# tyrp1 – 5,6-dihydroxyindole-2-carboxylic acid oxidase isoform X1, Xenopus tropicalis

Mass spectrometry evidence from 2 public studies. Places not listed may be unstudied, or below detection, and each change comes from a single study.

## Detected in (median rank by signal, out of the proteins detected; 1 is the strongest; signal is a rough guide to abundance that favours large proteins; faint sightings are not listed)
- toe tip with claw; no. 180 of 2100 (1 study)
- embryo; no. 420 of 1900 (1 study)
- toe tip; no. 760 of 2300 (1 study)
- back skin; no. 1300 of 2100 (1 study)

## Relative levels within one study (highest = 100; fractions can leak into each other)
- toe tip with claw 100, toe tip 10, back skin 5

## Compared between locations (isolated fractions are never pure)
- clawed inner toe tips vs back skin — Xenopus tropicalis — 29-fold higher (n=3)